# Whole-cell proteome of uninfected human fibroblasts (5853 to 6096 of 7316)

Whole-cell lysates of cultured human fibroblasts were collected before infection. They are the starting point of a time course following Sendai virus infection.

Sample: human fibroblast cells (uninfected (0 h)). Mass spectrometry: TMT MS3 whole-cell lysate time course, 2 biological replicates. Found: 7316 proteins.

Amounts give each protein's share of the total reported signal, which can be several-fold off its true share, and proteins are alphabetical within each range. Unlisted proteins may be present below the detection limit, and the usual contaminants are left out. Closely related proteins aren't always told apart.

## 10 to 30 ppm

| gene | description |
| --- | --- |
| ABHD11 | sn-1-specific diacylglycerol lipase ABHD11 |
| ABRACL | Costars family protein ABRACL |
| ABT1 | Activator of basal transcription 1 |
| ADARB1 | Double-stranded RNA-specific editase 1 |
| AGO1 | Protein argonaute-1 |
| ANAPC5 | Anaphase-promoting complex subunit 5 |
| ANKH | Mineralization regulator ANKH |
| ANKRD13D | Ankyrin repeat domain-containing protein 13D |
| AP5M1 | AP-5 complex subunit mu-1 |
| APOBEC3C | DNA dC->dU-editing enzyme APOBEC-3C |
| ARRB2 | Beta-arrestin-2 |
| ATP6V1F | V-type proton ATPase subunit F |
| ATP8B2 | Phospholipid-transporting ATPase ID |
| ATPAF1 | ATP synthase mitochondrial F1 complex assembly factor 1 |
| B3GALT6 | Beta-1,3-galactosyltransferase 6 |
| BCL2L12 | Bcl-2-like protein 12 |
| BEND3 | BEN domain-containing protein 3 |
| BIRC5 | Baculoviral IAP repeat-containing protein 5 |
| BTBD1 | BTB/POZ domain-containing protein 1 |
| C11orf98 | Uncharacterized protein C11orf98 |
| C18orf21 | UPF0711 protein C18orf21 |
| C19orf47 | Uncharacterized protein C19orf47 |
| C1orf174 | UPF0688 protein C1orf174 |
| C6orf89 | Bombesin receptor-activated protein C6orf89 |
| C8orf82 | UPF0598 protein C8orf82 |
| CASP3 | Caspase-3 |
| CCDC174 | Coiled-coil domain-containing protein 174 |
| CCM2 | Cerebral cavernous malformations 2 protein |
| CCN3 | CCN family member 3 |
| CCNL2 | Cyclin-L2 |
| CD99L2 | CD99 antigen-like protein 2 |
| CDC37L1 | Hsp90 co-chaperone Cdc37-like 1 |
| CDKL5 | Cyclin-dependent kinase-like 5 |
| CENPC | Centromere protein C |
| CENPQ | Centromere protein Q |
| CEP57 | Centrosomal protein of 57 kDa |
| CHAC2 | Glutathione-specific gamma-glutamylcyclotransferase 2 |
| CIR1 | Corepressor interacting with RBPJ 1 |
| CLU | Clusterin |
| CNOT11 | CCR4-NOT transcription complex subunit 11 |
| CNOT7 | CCR4-NOT transcription complex subunit 7 |
| COLGALT2 | Procollagen galactosyltransferase 2 |
| COX7A2 | Cytochrome c oxidase subunit 7A2, mitochondrial |
| CRTC3 | CREB-regulated transcription coactivator 3 |
| CSRP3 | Cysteine and glycine-rich protein 3 |
| CST3 | Cystatin-C |
| DDX59 | Probable ATP-dependent RNA helicase DDX59 |
| DDX60L | Probable ATP-dependent RNA helicase DDX60-like |
| DHDDS | Dehydrodolichyl diphosphate synthase complex subunit DHDDS |
| DNAJB5 | DnaJ homolog subfamily B member 5 |
| DPH6 | Diphthine--ammonia ligase |
| DTL | Denticleless protein homolog |
| DVL3 | Segment polarity protein dishevelled homolog DVL-3 |
| E2F4 | Transcription factor E2F4 |
| EMC10 | ER membrane protein complex subunit 10 |
| ENC1 | Ectoderm-neural cortex protein 1 |
| EPB41 | Protein 4.1 |
| ETS1 | Protein C-ets-1 |
| EURL | Protein EURL homolog |
| EYA3 | Protein phosphatase EYA3 |
| EZH2 | Histone-lysine N-methyltransferase EZH2 |
| FBXO45 | F-box/SPRY domain-containing protein 1 |
| FICD | Protein adenylyltransferase FICD |
| FIS1 | Mitochondrial fission 1 protein |
| FKBP14 | Peptidyl-prolyl cis-trans isomerase FKBP14 |
| FLAD1 | FAD synthase |
| FOXC2 | Forkhead box protein C2 |
| FPGT | Fucose-1-phosphate guanylyltransferase |
| FURIN | Furin |
| FZD8 | Frizzled-8 |
| GATAD1 | GATA zinc finger domain-containing protein 1 |
| GCSH | Glycine cleavage system H protein, mitochondrial |
| GGT7 | Glutathione hydrolase 7 |
| GMEB1 | Glucocorticoid modulatory element-binding protein 1 |
| GMPR | GMP reductase 1 |
| GPC6 | Glypican-6 |
| GPR108 | Protein GPR108 |
| GPX1 | Glutathione peroxidase 1 |
| GRK6 | G protein-coupled receptor kinase 6 |
| GSKIP | GSK3B-interacting protein |
| GSTM4 | Glutathione S-transferase Mu 4 |
| GTSE1 | G2 and S phase-expressed protein 1 |
| GYPC | Glycophorin-C |
| HTRA2 | Serine protease HTRA2, mitochondrial |
| IDUA | Alpha-L-iduronidase |
| IGSF8 | Immunoglobulin superfamily member 8 |
| ING5 | Inhibitor of growth protein 5 |
| INTS5 | Integrator complex subunit 5 |
| ITFG2 | KICSTOR complex protein ITFG2 |
| KBTBD2 | Kelch repeat and BTB domain-containing protein 2 |
| KEAP1 | Kelch-like ECH-associated protein 1 |
| KIAA0513 | Uncharacterized protein KIAA0513 |
| KIF26B | Kinesin-like protein KIF26B |
| KIF3C | Kinesin-like protein KIF3C |
| KIZ | Centrosomal protein kizuna |
| LENG1 | Leukocyte receptor cluster member 1 |
| LHPP | Phospholysine phosphohistidine inorganic pyrophosphate phosphatase |
| LIPA | Lysosomal acid lipase/cholesteryl ester hydrolase |
| LRIF1 | Ligand-dependent nuclear receptor-interacting factor 1 |
| LYRM7 | Complex III assembly factor LYRM7 |
| MACROD1 | ADP-ribose glycohydrolase MACROD1 |
| MAP3K2 | Mitogen-activated protein kinase kinase kinase 2 |
| MAP3K6 | Mitogen-activated protein kinase kinase kinase 6 |
| MAST2 | Microtubule-associated serine/threonine-protein kinase 2 |
| MATN2 | Matrilin-2 |
| MCCC1 | Methylcrotonoyl-CoA carboxylase subunit alpha, mitochondrial |
| MED19 | Mediator of RNA polymerase II transcription subunit 19 |
| MED22 | Mediator of RNA polymerase II transcription subunit 22 |
| MGAT5 | Alpha-1,6-mannosylglycoprotein 6-beta-N-acetylglucosaminyltransferase A |
| MIS12 | Protein MIS12 homolog |
| MLLT1 | Protein ENL |
| MTARC2 | Mitochondrial amidoxime reducing component 2 |
| MYH7B | Myosin-7B |
| MZT2A | Mitotic-spindle organizing protein 2A |
| NAA38 | N-alpha-acetyltransferase 38, NatC auxiliary subunit |
| NACAD | NAC-alpha domain-containing protein 1 |
| NAT14 | Probable N-acetyltransferase 14 |
| NCOA6 | Nuclear receptor coactivator 6 |
| NDUFA8 | NADH dehydrogenase [ubiquinone] 1 alpha subcomplex subunit 8 |
| NDUFAF7 | Protein arginine methyltransferase NDUFAF7, mitochondrial |
| NDUFB9 | NADH dehydrogenase [ubiquinone] 1 beta subcomplex subunit 9 |
| NFX1 | Transcriptional repressor NF-X1 |
| NKIRAS1 | NF-kappa-B inhibitor-interacting Ras-like protein 1 |
| NLRP1 | NACHT, LRR and PYD domains-containing protein 1 |
| NME3 | Nucleoside diphosphate kinase 3 |
| NOL3 | Nucleolar protein 3 |
| NOP10 | H/ACA ribonucleoprotein complex subunit 3 |
| NPAT | Protein NPAT |
| NQO2 | Ribosyldihydronicotinamide dehydrogenase [quinone] |
| NRIP3 | Nuclear receptor-interacting protein 3 |
| NRM | Nurim |
| OBI1 | ORC ubiquitin ligase 1 |
| OSTM1 | Osteopetrosis-associated transmembrane protein 1 |
| PAIP2 | Polyadenylate-binding protein-interacting protein 2 |
| PCCB | Propionyl-CoA carboxylase beta chain, mitochondrial |
| PDZD11 | PDZ domain-containing protein 11 |
| PGAP4 | GPI-N-acetylgalactosamine transferase PGAP4 |
| PHF20 | PHD finger protein 20 |
| PHLDA3 | Pleckstrin homology-like domain family A member 3 |
| PHTF2 | Protein PHTF2 |
| PIAS2 | E3 SUMO-protein ligase PIAS2 |
| PIGN | GPI ethanolamine phosphate transferase 1 |
| PISD | Phosphatidylserine decarboxylase proenzyme, mitochondrial |
| PKP4 | Plakophilin-4 |
| PLEKHO1 | Pleckstrin homology domain-containing family O member 1 |
| PLSCR3 | Phospholipid scramblase 3 |
| PMS1 | PMS1 protein homolog 1 |
| PPP2R5B | Serine/threonine-protein phosphatase 2A 56 kDa regulatory subunit beta isoform |
| PPT2 | Lysosomal thioesterase PPT2 |
| PRG4 | Proteoglycan 4 |
| PRORP | Mitochondrial ribonuclease P catalytic subunit |
| PSEN1 | Presenilin-1 |
| PSMB9 | Proteasome subunit beta type-9 |
| PSMG4 | Proteasome assembly chaperone 4 |
| PTAR1 | Protein prenyltransferase alpha subunit repeat-containing protein 1 |
| PTEN | Phosphatidylinositol 3,4,5-trisphosphate 3-phosphatase and dual-specificity protein phosphatase PTEN |
| PTTG1IP | Pituitary tumor-transforming gene 1 protein-interacting protein |
| RAD1 | Cell cycle checkpoint protein RAD1 |
| RBKS | Ribokinase |
| RBMX2 | RNA-binding motif protein, X-linked 2 |
| RFXANK | DNA-binding protein RFXANK |
| RGMB | Repulsive guidance molecule B |
| RGS19 | Regulator of G-protein signaling 19 |
| RILPL2 | RILP-like protein 2 |
| RNASEH1 | Ribonuclease H1 |
| RNF111 | E3 ubiquitin-protein ligase Arkadia |
| RNF149 | E3 ubiquitin-protein ligase RNF149 |
| ROR1 | Inactive tyrosine-protein kinase transmembrane receptor ROR1 |
| RPL26 | Large ribosomal subunit protein uL24 |
| RSL24D1 | Probable ribosome biogenesis protein RLP24 |
| RSPRY1 | RING finger and SPRY domain-containing protein 1 |
| RWDD1 | RWD domain-containing protein 1 |
| RWDD4 | RWD domain-containing protein 4 |
| SAP30L | Histone deacetylase complex subunit SAP30L |
| SASS6 | Spindle assembly abnormal protein 6 homolog |
| SC5D | Lathosterol oxidase |
| SCD | Stearoyl-CoA desaturase |
| SCLY | Selenocysteine lyase |
| SCYL3 | Protein-associating with the carboxyl-terminal domain of ezrin |
| SDHAF2 | Succinate dehydrogenase assembly factor 2, mitochondrial |
| SELENOF | Selenoprotein F |
| SERPINB7 | Serpin B7 |
| SEZ6L2 | Seizure 6-like protein 2 |
| SGMS1 | Phosphatidylcholine:ceramide cholinephosphotransferase 1 |
| SHQ1 | Protein SHQ1 homolog |
| SIK3 | Serine/threonine-protein kinase SIK3 |
| SLC16A2 | Monocarboxylate transporter 8 |
| SLC30A7 | Zinc transporter 7 |
| SLC6A6 | Sodium- and chloride-dependent taurine transporter |
| SLFN14 | Protein SLFN14 |
| SLX9 | Ribosome biogenesis protein SLX9 homolog |
| SMYD2 | N-lysine methyltransferase SMYD2 |
| SNAP91 | Clathrin coat assembly protein AP180 |
| SNRPE | Small nuclear ribonucleoprotein E |
| SOCS6 | Suppressor of cytokine signaling 6 |
| SOX6 | Transcription factor SOX-6 |
| SPG11 | Spatacsin |
| SPOCK1 | Testican-1 |
| SS18 | Protein SSXT |
| ST3GAL1 | CMP-N-acetylneuraminate-beta-galactosamide-alpha-2,3-sialyltransferase 1 |
| ST3GAL2 | CMP-N-acetylneuraminate-beta-galactosamide-alpha-2,3-sialyltransferase 2 |
| STK17A | Serine/threonine-protein kinase 17A |
| STOML1 | Stomatin-like protein 1 |
| STRADA | STE20-related kinase adapter protein alpha |
| STX3 | Syntaxin-3 |
| TAF6L | TAF6-like RNA polymerase II p300/CBP-associated factor-associated factor 65 kDa subunit 6L |
| TAMM41 | Phosphatidate cytidylyltransferase, mitochondrial |
| TANGO2 | Transport and Golgi organization protein 2 homolog |
| TBCEL | Tubulin-specific chaperone cofactor E-like protein |
| TENM3 | Teneurin-3 |
| TERT | Telomerase reverse transcriptase |
| TEX30 | Testis-expressed protein 30 |
| TMED4 | Transmembrane emp24 domain-containing protein 4 |
| TMEM205 | Transmembrane protein 205 |
| TMEM245 | Transmembrane protein 245 |
| TMEM260 | Protein O-mannosyl-transferase TMEM260 |
| TOM1L1 | TOM1-like protein 1 |
| TP53 | Cellular tumor antigen p53 |
| TP53I11 | Tumor protein p53-inducible protein 11 |
| TRAF3IP2 | E3 ubiquitin ligase TRAF3IP2 |
| TRAK2 | Trafficking kinesin-binding protein 2 |
| TRAPPC4 | Trafficking protein particle complex subunit 4 |
| TRAPPC5 | Trafficking protein particle complex subunit 5 |
| TRIM11 | E3 ubiquitin-protein ligase TRIM11 |
| TRMU | Mitochondrial tRNA-specific 2-thiouridylase 1 |
| TYW3 | tRNA wybutosine-synthesizing protein 3 homolog |
| UBE2D3 | Ubiquitin-conjugating enzyme E2 D3 |
| UBXN6 | UBX domain-containing protein 6 |
| UNC119B | Protein unc-119 homolog B |
| VAMP2 | Vesicle-associated membrane protein 2 |
| VKORC1L1 | Vitamin K epoxide reductase complex subunit 1-like protein 1 |
| VTI1A | Vesicle transport through interaction with t-SNAREs homolog 1A |
| WDR13 | WD repeat-containing protein 13 |
| WDR74 | WD repeat-containing protein 74 |
| WEE1 | Wee1-like protein kinase |
| YIPF1 | Protein YIPF1 |
| ZCCHC3 | Zinc finger CCHC domain-containing protein 3 |
| ZDHHC20 | Palmitoyltransferase ZDHHC20 |
| ZFYVE9 | Zinc finger FYVE domain-containing protein 9 |
| ZNF24 | Zinc finger protein 24 |
| ZNF428 | Zinc finger protein 428 |
| ZNF703 | Zinc finger protein 703 |
| ZNHIT6 | Box C/D snoRNA protein 1 |
| ZSCAN18 | Zinc finger and SCAN domain-containing protein 18 |